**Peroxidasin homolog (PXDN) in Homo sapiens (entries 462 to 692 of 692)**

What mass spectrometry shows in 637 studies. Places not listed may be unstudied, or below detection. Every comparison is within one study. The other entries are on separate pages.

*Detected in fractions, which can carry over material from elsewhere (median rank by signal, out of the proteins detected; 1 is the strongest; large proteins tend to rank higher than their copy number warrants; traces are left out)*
• Expi293F cells, extracellular vesicles [rank 650 of 2900 (1 study)]
• fibroblasts, nucleus [rank 990 of 6600 (1 study)]
• engineered vascular tissue, soluble extract [rank 1100 of 8100 (1 study)]
• fibroblasts, nucleus (Homo sapiens with Murine respirovirus) [rank 1100 of 6600 (1 study)]
• trophectoderm stem cells, nanovesicles [rank 620 of 2100 (1 study)]
• iPSC-derived astrocytes, culture medium [rank 790 of 3100 (1 study)]
• rhabdomyosarcoma cells, membranes [rank 960 of 4500 (1 study)]
• IMR-90 cells, insoluble fraction [rank 1300 of 7300 (1 study)]
• iPSC-derived astrocytes, extracellular vesicles (Homo sapiens with JC polyomavirus) [rank 920 of 3600 (1 study)]
• Jurkat cells, extracellular vesicles [rank 1000 of 3600 (1 study)]
• iPSC-derived astrocytes, extracellular vesicles [rank 1100 of 3600 (1 study)]
• cerebral cortex, microvessels [rank 1500 of 6100 (1 study)]
• NBL-S cells, plasma membrane [rank 1400 of 4800 (1 study)]
• foreskin fibroblasts, cytoplasm [rank 1700 of 5900 (1 study)]
• fibroblasts, cytosol (Homo sapiens with Murine respirovirus) [rank 1800 of 5900 (1 study)]
• fibroblasts, cytosol [rank 1800 of 6100 (1 study)]
• IMR-90 cells, soluble fraction [rank 2000 of 7100 (1 study)]

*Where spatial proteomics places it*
• endoplasmic reticulum [MRC-5 cells, fibroblasts, HFFF2 cells, U2OS cells, HEK293 cells, iNeurons, CFBE41o- cells, A549 cells]

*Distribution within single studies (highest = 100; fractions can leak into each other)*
• thyroid cancer cells 100, pleura cancer cell lines 74, central nervous system cancer cell lines 45, bone cancer cell lines 36, down to stomach cancer cell lines 7
• hCMEC/D3 cells crude membranes 100, hCMEC/D3 cells plasma membrane 68, HBMEC/ciB cells crude membranes 65, HBMEC/ciB cells plasma membrane 34
• BT-549 cells 100, SK-BR-3 cells 84, HCC1937 cells 61, HCC1954 cells 61, down to HCC1187 cells 28
• MDA-MB-157 cells 100, SUM149PT cells 95, BT-20 cells 68, HCC1143 cells 63, down to CAL-51 cells 23
• BT-549 cells 100, SUM185PE cells 81, HCC1599 cells 78, HCC1937 cells 66, down to MDA-MB-453 cells 41
• foreskin fibroblasts 100, induced pluripotent stem cells 51, embryoid bodies 34
• induced pluripotent stem cells 100, RKO cells 23, HT-29 cells 21
• A-498 cells 100, Caki-2 cells 50, ACHN cells 27, Caki-1 cells 23
• SUP-B15 cells cell surface 100, TOM-1 cells cell surface 98, RS4;11 cells cell surface 61, BV-173 cells cell surface 27, down to BEL-1 cells cell surface 3
• SUP-B15 cells 100, MHH-CALL-3 cells 91, COG-LL-402h cells 67, HAL-01 cells 65, down to PEER cells 14
• HAL-01 cells 100, COG-LL-355h cells 64, NALL-1 cells 57, 697 cells 53, down to PF-382 cells 18
• KYSE-270 cells 100, COR-L24 cells 1, SU.86.86 cells 1
• HUVEC 100, iPSC-derived endothelial cells 96, induced pluripotent stem cells 25
• fractions of trophectoderm stem cells: extracellular vesicles 100, nanovesicles 12, whole 7
• white adipose tissue 100, stromal vascular fraction 23
• RPE1 cells 100, U2OS cells 41, HEK293T cells 15, HCT116 cells 10
• SNU-182 cells 100, PH5CH hepatocytes 28, HLF cells 5, HepG2 cells 5, down to Huh7 cells 1
• LPS141 cells 100, BLM cells 79, SK-MEL-147 cells 32, MCF7 cells 24, down to NCI-H2030 cells 7
• cancer-associated fibroblasts culture medium 100, lung cancer cell lines culture medium 46, colorectal cancer cell lines culture medium 20, pancreatic cancer cell lines culture medium 17
• SNU-182 cells 100, PH5CH-LTm cells 35, PH5CH cells 28, PH5CM-LTb1 cells 20, down to Huh7 cells 1
• fractions of HEK293T cells: REEP5-positive ER membrane vesicles 100, microsomes 16, whole 9
• fractions of HEK293T cells: SEC61b-positive ER membrane vesicles 100, microsomes 22, whole 15
• fractions of MDA-MB-231 cells: small extracellular vesicles 100, motile vesicles 23, large extracellular vesicles 11, blebbisomes 7

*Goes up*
• 6 Gy irradiation (48 h) vs untreated, in PBRM1 knockout cells — human 1BR3-hTERT immortalized fibroblasts — 1.5x (n=2)
• doxycycline-induced EWSR1-FLI1 knockdown vs untreated — human A673 Ewing sarcoma cells with doxycycline-inducible EWSR1-FLI1 shRNA — 1.6x (n=3)
• osteogenic induction for 14 days vs growth medium (day 0), mock control cells — human ASC/TERT1 adipose-derived mesenchymal stem cells carrying an empty vector — 4.3x (n=3)
• osteogenic induction for 14 days vs growth medium (day 0), control shRNA cells — human ASC/TERT1 adipose-derived mesenchymal stem cells carrying a control shRNA vector — 3.2x (n=3)
• active MSC-EV preparations vs platelet lysate EV control — extracellular vesicles from conditioned medium of human bone marrow mesenchymal stromal cells vs extracellular vesicles prepared from unconditioned platelet lysate-supplemented culture medium — 15x (n=3)
• 100 µM paraquat (24 h) vs untreated — primary human brain microvascular endothelial cells expanded in culture — 1.7x (n=3)
• triple-negative breast tumor vs matched adjacent non-tumor tissue — surgically resected breast tissue from patients with triple-negative breast cancer — 1.9x (n=9)
• SARS-CoV infection vs mock, both vehicle-treated — primary normal human bronchial epithelial cells (NHBE) grown in culture — 1.6x (n=6)
• SARS-CoV-2 infection vs mock, both vehicle-treated — primary normal human bronchial epithelial cells (NHBE) grown in culture — 2x (n=6)
• BT-549 triple-negative breast cancer cells vs non-tumorigenic MCF-10A cells — human BT-549 breast cancer cells vs human MCF-10A breast epithelial cells — 3.4x (n=9)
• development group (neonates and infants) vs children and adults — brain microvessels isolated from post-mortem human cortex — 5.6x (n=10)
• colorectal cancer tumor vs adjacent normal tissue — colon tissue from colorectal cancer patients — 3.3x (n=45)
• L37AY40A mutant anastellin (30 µM, 24 h) vs untreated — conditioned basal media from primary human coronary artery smooth muscle cells — 3.8x (n=3)
• doxycycline-induced EWSR1-FLI1 knockdown vs untreated — human EW-22 Ewing sarcoma cells with doxycycline-inducible EWSR1-FLI1 shRNA — 1.7x (n=3)
• chronic heat stress 39 °C for 4 days vs 37 °C, wild type — human HEK293T cells — 2.2x (n=3)
• chronic heat stress 39 °C for 4 days vs 37 °C, Hsp90α knockout — human HEK293T cells — 1.9x (n=3)
• chronic heat stress 39 °C for 4 days vs 37 °C, Hsp90β knockout — human HEK293T cells — 1.6x (n=3)
• NDUFA8 knockout vs wild type — human HEK293T cells — 2.3x (n=3)
• day 12 of hepatogenic differentiation vs day 0 undifferentiated — human induced pluripotent stem cells undergoing hepatogenic differentiation — 2.6x (n=4)
• RSL3 vs vehicle (DMSO) — human HT-1080 fibrosarcoma cells — 1.3x (n=3)
• ionizing radiation-induced senescence vs proliferating cells — human hTERT RPE-1 retinal pigment epithelial cells — 2x (n=4)
• induced hepatocytes vs iPSCs, both control — induced hepatocytes differentiated from human iPSCs in culture vs human induced pluripotent stem cells — 1.9x (n=5)
• FAM134A/B/C and TEX264 quadruple knockout vs wild type — day-12 induced neurons derived from human H9 embryonic stem cells — 1.3x (n=3)
• FAM134A/B/C, TEX264 and CCPG1 quintuple knockout vs wild type — day-12 induced neurons derived from human H9 embryonic stem cells — 1.6x (n=3)
• ATG12 knockout vs wild type — day-12 induced neurons derived from human H9 embryonic stem cells — 1.5x (n=3)
• Crohn's disease vs healthy control — intestinal biopsies (ileum or colon) from newly diagnosed, treatment-naive patients and healthy controls — 2.6x (n=67)
• pro-fibrotic conditions (no bFGF, higher seeding density) vs control (bFGF) — decellularized extracellular matrix deposited by iPSC-derived cardiac fibroblasts — 2.2x (n=3)
• iPSC-derived endothelial cells (day 21) vs undifferentiated iPSCs — human iPSC-derived endothelial cells vs human induced pluripotent stem cells — 3.8x (n=3)
• day 7 of differentiation vs day 0 iPSCs — human Ff-I01 iPSCs differentiated into hepatocyte-like cells in 2D culture — 1.9x (n=3)
• day 9 of differentiation vs day 0 iPSCs — human Ff-I01 iPSCs differentiated into hepatocyte-like cells in 2D culture — 4.4x (n=3)
• day 11 of differentiation vs day 0 iPSCs — human Ff-I01 iPSCs differentiated into hepatocyte-like cells in 2D culture — 5x (n=3)
• day 13 of differentiation vs day 0 iPSCs — human Ff-I01 iPSCs differentiated into hepatocyte-like cells in 2D culture — 4.9x (n=3)
• day 17 of differentiation vs day 0 iPSCs — human Ff-I01 iPSCs differentiated into hepatocyte-like cells in 2D culture — 1.9x (n=2)
• TGF-β1 (48 h) vs untreated — culture medium of human kidney PDGFRβ+ mesenchymal cells — 1.4x (n=3)
• TGF-β1 (72 h) vs untreated — culture medium of human kidney PDGFRβ+ mesenchymal cells — 1.7x (n=3)
• TGF-β1 (96 h) vs untreated — culture medium of human kidney PDGFRβ+ mesenchymal cells — 1.7x (n=3)
• hepatocellular carcinoma tumor vs adjacent non-tumor tissue — liver tissue from patients with hepatocellular carcinoma — 5.1x (n=124)
• hepatocellular carcinoma tumor vs matched adjacent non-tumor tissue — liver tissue of hepatocellular carcinoma patients — 2.6x (n=8)
• severe alcohol-related hepatitis vs healthy liver — RIPA-soluble protein fraction of human liver tissue — 5.6x (n=11)
• severe alcohol-related hepatitis vs alcohol-related cirrhosis — RIPA-soluble protein fraction of human liver tissue — 3.9x (n=12)
• TGFb vs serum-free medium alone — human LX2 hepatic stellate cells — 1.5x (n=3)
• TGF-β1 vs untreated — human LX-2 hepatic stellate cell line lysates — 2.1x (n=6)
• TGF-β1 vs untreated — conditioned medium of human LX-2 hepatic stellate cell line — 2.2x (n=4)
• TGF-β1 (10 days) vs untreated — human MCF10A cells — 2.3x (n=2)
• co-culture with neural progenitor cells vs spheroids alone — human MCF-7 breast cancer cells FACS-sorted from 3D spheroids — 1.3x (n=4)
• palbociclib (7 days) vs DMSO, in serum-containing medium — human MDA-MB-231 breast cancer cells — 2.4x (n=2)
• palbociclib (7 days) vs DMSO, serum-free medium for the last 24 h — human MDA-MB-231 breast cancer cells — 2x (n=3)
• radioresistant vs parental (radiosensitive) — human MDA-MB-231 triple-negative breast cancer cells — 2.1x (n=3)
• doxycycline-induced CTTN knockdown vs uninduced — Mel-167 circulating melanoma tumor cell line with doxycycline-inducible CTTN shRNA — 1.9x (n=3)
• doxycycline-induced EWSR1-FLI1 knockdown vs untreated — human MHH-ES-1 Ewing sarcoma cells with doxycycline-inducible EWSR1-FLI1 shRNA — 1.6x (n=3)
• IGF1 supplementation vs none, day 8 of differentiation — primary human myotubes differentiated in culture from skeletal muscle myoblasts in serum-free medium — 2.7x (n=4)
• TGFb1 (20 ng/ml, 5 h) vs untreated, both with control siRNA — conditioned medium of immortalized Duchenne muscular dystrophy human myotubes — 3.9x (n=3)
• TGFb1 (20 ng/ml, 5 h) vs untreated, both with SETDB1 knockdown — conditioned medium of immortalized Duchenne muscular dystrophy human myotubes — 2.8x (n=3)
• day 21 neural stem cells vs day 0 iPSCs — 3D neural stem cell spheroids derived from human SBAD2 iPSCs by neural induction vs human SBAD2 induced pluripotent stem cells — quantified only in D21 control (n=5)
• long-term zinc treatment vs untreated — human PC-3 prostate cancer cells — 2.2x (n=3)
• doxycycline-induced EWSR1-FLI1 knockdown vs untreated — human POE Ewing sarcoma cells with doxycycline-inducible EWSR1-FLI1 shRNA — 1.7x (n=3)
• JNJ-64619178 plus indisulam (96 h) vs DMSO — human PSN1 pancreatic cancer cells — 1.5x (n=8)
• retinoic acid (7 days) vs vehicle — human SH-SY5Y neuroblastoma cells — quantified only in RA 7 d (n=3)
• differentiated vs undifferentiated, wild type — human SH-SY5Y neuroblastoma cells — 1.6x (n=3)
• retinoic acid in 10% FBS for 6 days vs undifferentiated — human SH-SY5Y neuroblastoma cells — 4.6x (n=3)
• retinoic acid then retinoic acid plus TPA in 10% FBS for 6 days vs undifferentiated — human SH-SY5Y neuroblastoma cells — 2.2x (n=3)
• retinoic acid in 3% FBS for 6 days vs undifferentiated — human SH-SY5Y neuroblastoma cells — 3.2x (n=3)
• retinoic acid then retinoic acid plus TPA in 3% FBS for 6 days vs undifferentiated — human SH-SY5Y neuroblastoma cells — 2x (n=3)
• doxycycline-induced EWSR1-FLI1 knockdown vs untreated — human SK-ES-1 Ewing sarcoma cells with doxycycline-inducible EWSR1-FLI1 shRNA — 1.6x (n=3)
• 3D culture vs 2D culture — human SK-HEP-1 hepatocellular carcinoma cells — 3.3x (n=4)
• 2 days after wounding vs 1 day after wounding — full-thickness skin biopsies from leg wounds of healthy older adults — 1.7x (n=14)
• 7 days after wounding vs 1 day after wounding — full-thickness skin biopsies from leg wounds of healthy older adults — 1.6x (n=14)
• 8 days vs 0 min of differentiation — human pluripotent stem cells differentiating into cerebral organoids — 1.3x (n=4)
• chloroquine vs untreated — small extracellular vesicles from human triple-negative breast cancer cells — 1.4x (n=3)

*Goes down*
• riboflavin-deficient vs 1 µM riboflavin medium, 96 h — human A375 melanoma cells — 1.9x (n=5)
• riboflavin-deficient vs 1 µM riboflavin medium, 144 h — human A375 melanoma cells — 2.9x (n=5)
• influenza A virus infection (18 h) vs mock — human A549 cells — 2.7x (n=3)
• nsp15 H235A EndoU mutant vs wild-type SARS-CoV-2 (72 h) — human stem cell-derived lung alveolar type II epithelial cells — 1.7x (n=3)
• nsp15 K290A EndoU mutant vs wild-type SARS-CoV-2 (72 h) — human stem cell-derived lung alveolar type II epithelial cells — 1.8x (n=3)
• SARS-CoV-2 infection vs mock — primary human brain astrocytes cultured from healthy cortical tissue — 1.4x (n=3)
• HIV-1 and SARS-CoV-2 co-infection vs mock — primary human brain astrocytes cultured from healthy cortical tissue — 1.4x (n=3)
• CHIR99021 vs untreated — concentrated conditioned medium of human bone marrow-derived multipotent stromal cells cultured in serum-free medium — 1.8x (n=4)
• CHIR99021 plus IFN-gamma vs untreated — concentrated conditioned medium of human bone marrow-derived multipotent stromal cells cultured in serum-free medium — 2x (n=4)
• CHIR99021 plus IFN-gamma vs IFN-gamma alone — concentrated conditioned medium of human bone marrow-derived multipotent stromal cells cultured in serum-free medium — 1.6x (n=4)
• 50 µM morphine (24 h) vs untreated — extracellular vesicles released by primary human brain microvascular endothelial cells grown in culture — 1.5x (n=3)
• prototypic OROV BeAn infection vs mock — brain organoids derived from human induced pluripotent stem cells — quantified only in Mock (n=3)
• novel reassortant OROV infection vs mock — brain organoids derived from human induced pluripotent stem cells — quantified only in Mock (n=3)
• cortical organoids (IDMA medium) vs undifferentiated iPSCs — 10-week cortical organoids differentiated from human induced pluripotent stem cells vs human induced pluripotent stem cells (UCLiOO017-A-1 line) — 120x (n=3)
• cortical organoids (BrainPhys medium) vs undifferentiated iPSCs — 10-week cortical organoids differentiated from human induced pluripotent stem cells vs human induced pluripotent stem cells (UCLiOO017-A-1 line) — 56x (n=3)
• 14 days of differentiation (PBS) vs undifferentiated — human neural stem cells differentiated in culture for 14 days vs human neural stem cells in culture — 2.2x (n=3)
• embryoid bodies vs iPSCs — embryoid bodies differentiated from human hi12 iPSCs vs human hi12 induced pluripotent stem cells — 1.4x (n=3)
• 5 µM FRB56 vs untreated — patient-derived GNS166 glioma stem cells cultured as adherent neural stem cell cultures — 1.7x (n=4)
• auxin-induced UPF1 depletion (15 h) vs DMSO — human HCT116 cells with auxin-inducible degron-tagged UPF1 — 1.6x (n=5)
• auxin-induced UPF1 depletion (18 h) vs DMSO — human HCT116 cells with auxin-inducible degron-tagged UPF1 — 1.6x (n=5)
• auxin-induced UPF1 depletion (24 h) vs DMSO — human HCT116 cells with auxin-inducible degron-tagged UPF1 — 2x (n=4)
• AAV5 triple transfection (72 h) vs mock transfection — human FreeStyle 293-F (HEK293) suspension cells — 1.8x (n=3)
• hypoxia (1% O2, 1 week) vs normoxia (21% O2) — human HEK293 wild-type cells — 2.3x (n=3)
• MLN4924 (2 µM, 24 h) vs DMSO — human HEK293T cells — 1.9x (n=3)
• TSPAN2 overexpression vs CD63 overexpression — extracellular vesicles from human HEK-293T cells — 1.6x (n=3)
• day 12 of HC3X differentiation vs day 0 undifferentiated — human induced pluripotent stem cells undergoing hepatogenic differentiation — 1.5x (n=4)
• HNF4A DNA-binding domain deletion vs wild type, at day 9 — hepatic progenitor cells (day 9 of differentiation) derived from human embryonic stem cells — 1.6x (n=4)
• HNF4A SUMO consensus motif mutant (K365R, D367A) vs wild type, at day 9 — hepatic progenitor cells (day 9 of differentiation) derived from human embryonic stem cells — 1.5x (n=4)
• HNF4A DNA-binding domain deletion vs wild type, at day 16 — immature hepatocytes (day 16 of differentiation) derived from human embryonic stem cells — 1.8x (n=4)
• monkeypox virus infection (24 h) vs mock infection (24 h) — human HFF-1 foreskin fibroblast cells — 2.7x (n=5)
• vaccinia virus 12 h vs 18 h mock — human HFFF-TERT fibroblasts — 1.3x (n=3)
• vaccinia virus 18 h vs 18 h mock — human HFFF-TERT fibroblasts — 1.5x (n=3)
• MVA infection (4 h) vs mock-infected — human HFFF-TERT telomerase-immortalised foreskin fibroblasts — 1.7x (n=2)
• MVA infection (8 h) vs mock-infected — human HFFF-TERT telomerase-immortalised foreskin fibroblasts — 2.1x (n=2)
• MVA infection (12 h) vs mock-infected — human HFFF-TERT telomerase-immortalised foreskin fibroblasts — 2.3x (n=2)
• MVA infection (18 h) vs mock-infected — human HFFF-TERT telomerase-immortalised foreskin fibroblasts — 2.1x (n=2)
• MVA infection with cytosine arabinoside (18 h) vs mock-infected — human HFFF-TERT telomerase-immortalised foreskin fibroblasts — 1.9x (n=2)
• narciclasine (24 h) vs DMSO — human HMC3 microglial cells — 1.8x (n=3)
• Torin2 (24 h) vs DMSO — human HMC3 microglial cells — 1.6x (n=3)
• Ngn2-induced neurons (18 days) vs hiPSCs — human hiPSC-derived Ngn2-induced neurons vs human hiPSCs — 1.8x (n=2)
• day 4 vs day 0 of neuronal differentiation — H9 human embryonic stem cells differentiating into induced neurons by NGN2 induction — 1.6x (n=2)
• day 6 vs day 0 of neuronal differentiation — H9 human embryonic stem cells differentiating into induced neurons by NGN2 induction — 2x (n=2)
• day 8 vs day 0 of neuronal differentiation — H9 human embryonic stem cells differentiating into induced neurons by NGN2 induction — 2.6x (n=2)
• day 10 vs day 0 of neuronal differentiation — H9 human embryonic stem cells differentiating into induced neurons by NGN2 induction — 3.2x (n=2)
• day 12 vs day 0 of neuronal differentiation — H9 human embryonic stem cells differentiating into induced neurons by NGN2 induction — 5.9x (n=2)
• 9 days of differentiation vs undifferentiated iPSCs — human iPSC-derived NGN2-induced glial-free excitatory neurons (igNeurons) differentiated from iPSCs — 4.2x (n=3)
• day 40 neurons vs undifferentiated iPSCs — human iPSC-derived NGN2-induced glial-free excitatory neurons (igNeurons) differentiated from iPSCs — 4.2x (n=3)
• day 7 of neuronal induction vs undifferentiated iPSCs — human iPSC-derived cells carrying doxycycline-inducible NGN2, cultured feeder-free — 7.9x (n=3)
• day 14 of neuronal induction vs undifferentiated iPSCs — human iPSC-derived cells carrying doxycycline-inducible NGN2, cultured feeder-free — 3.7x (n=3)
• day 7 of neuronal differentiation vs undifferentiated iPSCs — human KOLF2.1J iPSCs differentiated into neurons in culture — 3.4x (n=5)
• day 10 of neuronal differentiation vs undifferentiated iPSCs — human KOLF2.1J iPSCs differentiated into neurons in culture — 5.3x (n=5)
• day 14 of neuronal differentiation vs undifferentiated iPSCs — human KOLF2.1J iPSCs differentiated into neurons in culture — 10x (n=5)
• day 21 of neuronal differentiation vs undifferentiated iPSCs — human KOLF2.1J iPSCs differentiated into neurons in culture — 9.6x (n=5)
• day 28 of neuronal differentiation vs undifferentiated iPSCs — human KOLF2.1J iPSCs differentiated into neurons in culture — 4.5x (n=5)
• day 3 vs day 0 of doxycycline-induced NGN3 differentiation — human NGN3-inducible iPSC-derived neurons (NGN3m line) differentiated in culture — 1.7x (n=3)
• day 5 vs day 0 of doxycycline-induced NGN3 differentiation — human NGN3-inducible iPSC-derived neurons (NGN3m line) differentiated in culture — quantified only in Day 0 (n=3)
• day 5 vs day 3 of doxycycline-induced NGN3 differentiation — human NGN3-inducible iPSC-derived neurons (NGN3m line) differentiated in culture — quantified only in Day 3 (n=3)
• differentiation day 2 (48 h) vs proliferating myoblasts (day -1) — immortalized human KM155C25 skeletal muscle satellite cells — 1.3x (n=3)
• differentiation day 3 (72 h) vs proliferating myoblasts (day -1) — immortalized human KM155C25 skeletal muscle satellite cells — 1.4x (n=3)
• differentiation day 4 (96 h) vs proliferating myoblasts (day -1) — immortalized human KM155C25 skeletal muscle satellite cells — 1.4x (n=3)
• CL1-5 cell line vs CL1-0 cell line — membrane proteins from human lung adenocarcinoma cell lines — quantified only in CL1-0 (n=3)
• lung adenocarcinoma vs squamous cell carcinoma — formalin-fixed paraffin-embedded non-small cell lung cancer tissue — 3.2x (n=14)
• STARD7 shRNA knockdown vs control shRNA — human MCF7 breast cancer cells — 3.2x (n=3)
• Melbourne Medium vs conventional DMEM, both in 2D culture — human MDA-MB-231 breast cancer cells — 2.2x (n=4)
• MDA-MB-231 triple-negative breast cancer cells vs non-tumorigenic MCF-10A cells — human MDA-MB-231 breast cancer cells vs human MCF-10A breast epithelial cells — 2.1x (n=9)
• formalin-fixed paraffin-embedded vs fresh frozen preservation — WHO grade I meningioma tumour tissue from patients — 1.8x (n=8)
• IGF1 supplementation vs none, day 5 of differentiation — primary human myotubes differentiated in culture from skeletal muscle myoblasts in serum-free medium — 2x (n=4)
• day 10 vs day 1 of differentiation, without IGF1 — primary human myotubes differentiated in culture from skeletal muscle myoblasts in serum-free medium — 2.7x (n=4)
• day 10 vs day 1 of differentiation, with IGF1 — primary human myotubes differentiated in culture from skeletal muscle myoblasts in serum-free medium — 1.9x (n=4)
• day 59 duct-like organoids vs day 13 pancreatic progenitors — pancreatic cells differentiated in vitro from human embryonic stem cell line HUES8 — 1.5x (n=3)
• compound T (48 h) vs DMSO — human PC3 cells — 1.8x (n=3)
• day 3 vs day 0 of neuronal induction, 2D culture — human ReNcell neural stem cells differentiated into neurons — 1.7x (n=2)
• day 8 vs day 0 of neuronal induction, 2D culture — human ReNcell neural stem cells differentiated into neurons — 1.8x (n=2)
• day 18 vs day 0 of neuronal induction, 2D culture — human ReNcell neural stem cells differentiated into neurons — 1.7x (n=2)
• 10-fold excess cysteine vs complete medium (24 h) — human SKBR3 cells — 1.9x (n=3)
• VZV infection (48 h) vs uninfected — human SK-N-BE2 neuroblastoma cells — 1.7x (n=12)
• 500 nM decitabine vs untreated — human SKOV3-IP1 ovarian cancer cells — quantified only in control (n=3)
• 10 µM L41 (72 h) vs untreated — human U251 glioblastoma cells — 3.3x (n=3)
• CPSF6 knockdown vs non-silencing control, both at 37 °C — human U-2 OS osteosarcoma cells — 2.5x (n=4)
• CPSF6 knockdown vs non-silencing control, both at 32 °C — human U-2 OS osteosarcoma cells — 3.6x (n=4)
• CPSF6 knockdown vs non-silencing control, both at 39 °C — human U-2 OS osteosarcoma cells — 2x (n=4)
• 32 °C vs 37 °C in non-silencing control cells — human U-2 OS osteosarcoma cells — 4x (n=4)
• 32 °C vs 37 °C in CPSF6 knockdown cells — human U-2 OS osteosarcoma cells — 5.6x (n=4)
• reconditioning with whole blood vs decellularized — tissue-engineered human veins — 1.6x (n=15)

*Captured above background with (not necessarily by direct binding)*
• IL-23alpha co-IP vs empty vector, both UV-irradiated — co-immunoprecipitates from transfected human cells — quantified only in IL-23alpha wt UV (n=3)
• LNA phosphorothioate SSO pull-down vs beads alone — streptavidin bead pull-downs from lysates of differentiated human KM571 muscle cells — quantified only in LNA SSO (n=3)
• 2'MOE phosphorothioate SSO pull-down vs beads alone — streptavidin bead pull-downs from lysates of differentiated human KM571 muscle cells — quantified only in 2'MOE SSO (n=3)
• tcDNA phosphorothioate SSO pull-down vs beads alone — streptavidin bead pull-downs from lysates of differentiated human KM571 muscle cells — quantified only in tcDNA SSO (n=3)
• tcDNA TSB-C1 pull-down vs beads alone — streptavidin bead pull-downs from lysates of differentiated human KM571 muscle cells — quantified only in tcDNA TSB-C1 (n=3)
• tcDNA TSB-T3 pull-down vs beads alone — streptavidin bead pull-downs from lysates of differentiated human KM571 muscle cells — quantified only in tcDNA TSB-T3 (n=3)
• GFP-NRBP1 pull-down vs wild-type cells (no GFP), both treated with 0.5 M sorbitol for 30 min — anti-GFP pull-downs from human HEK293 cells — 2.7x (n=5, technical repeats)
• GPER1-APEX2 with estradiol vs APEX2-NES control — streptavidin pull-downs of biotinylated proteins from human HEK293T cells transiently expressing APEX2 fusion proteins — 4.7x (n=3)
• FRMD3-V5 anti-V5 pull-down vs empty vector anti-V5 pull-down — anti-V5 immunoprecipitates from human HK-2 cells overexpressing FRMD3-V5 vs anti-V5 immunoprecipitates from human HK-2 cells transduced with empty vector — quantified only in FRMD3-V5 IP (n=3)
• cZNF292 circRNA probe pull-down vs control probe pull-down — 2'O-Me RNA antisense affinity purifications from human umbilical vein endothelial cells (HUVEC) lysates — 2.1x (n=8)
• HILPDA-TurboID pull-down vs NES-TurboID pull-down — streptavidin pull-downs from human RCC4 clear cell renal carcinoma cells expressing TurboID fusions — 4.6x (n=2)
• OB-b3 probe (1 µM) vs null probe (20 µM) — biotin-azide Neutravidin pull-downs of photo-crosslinked probe-labelled proteins from human SJSA-1 cells — 2.2x (n=4)

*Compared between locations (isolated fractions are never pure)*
• CAF secretome vs colorectal cancer cell secretome — Homo sapiens culture medium — 4.7x higher (n=9)
• cancer-associated fibroblasts vs cancer cell lines — Homo sapiens — 24x higher (n=3)
• P1 subpopulation vs unfractionated bulk sEVs — Homo sapiens cardiac progenitor cells extracellular vesicles — 3.1x lower (n=4)
• P2 subpopulation vs unfractionated bulk sEVs — Homo sapiens cardiac progenitor cells extracellular vesicles — 1.7x lower (n=4)
• P1 vs P2 subpopulation — small extracellular vesicles from human cardiac progenitor cell cultures, SEC-separated — 1.6x lower (n=4)
• isolated cerebral vessels vs bulk cortical tissue — cortical brain tissue of healthy adult humans — quantified only in Isolated vessels (n=4)
• FOXJ1-positive vs FOXJ1-negative epithelium — laser-microdissected epithelial cells from human fallopian tube lesions and high-grade serous carcinoma — 1.7x higher (n=25)
• fibroblasts vs iPSCs — Homo sapiens — 2x higher (n=3)
• plasma membrane vs crude membrane in HBMEC/ciB cells — Homo sapiens HBMEC/ciB cells — 1.9x lower (n=3)
• HBMEC/ciB vs hCMEC/D3 plasma membrane — Homo sapiens plasma membrane — 1.9x lower (n=3)
• immortalized HCMEC/D3 cells vs primary HBMVEC — Homo sapiens — 3x lower (n=3)
• microsomes vs cell lysate — human HEK293T cells expressing cleavable epitope-tagged SEC61b — 1.3x higher (n=3)
• HepG2 cells vs PH5CH hepatocytes — Homo sapiens — 5.8x lower (n=3)
• HT-29 cells vs iPSCs — Homo sapiens — 4.6x lower (n=3)
• HUVECs vs iPSCs — Homo sapiens — 3.9x higher (n=3)
• hiPS cells vs HEK293 cells, both carrying inducible KRAB-dCas9 — Homo sapiens — 25x higher (n=3)
• KURAMOCHI vs NIHOVCAR3 cells — Homo sapiens — 1.8x lower (n=6)
• MoVes vs small EVs — extracellular vesicles from human MDA-MB-231 breast cancer cells — 4.3x lower (n=3)
• extracellular vesicle fraction vs soluble factor fraction — serum-free conditioned medium of human MRC5 lung fibroblasts — 7.2x lower (n=5)
• stroma vs tumor epithelium — Homo sapiens — 4.4x higher (n=15)
• RKO cells vs iPSCs — Homo sapiens — 4.3x lower (n=3)
• RS4;11 B-ALL cells vs EBV B lymphoblastoid cells — Homo sapiens cell surface — 14x higher (n=3)
• fibroblast-like synoviocytes vs mesenchymal stromal cells — Homo sapiens — 4.4x lower (n=5)
• extracellular vesicles vs whole cell lysate — Homo sapiens trophectoderm stem cells — 15x higher (n=6)
• whole adipose tissue vs stromal vascular fraction — Homo sapiens — 3x higher (n=7)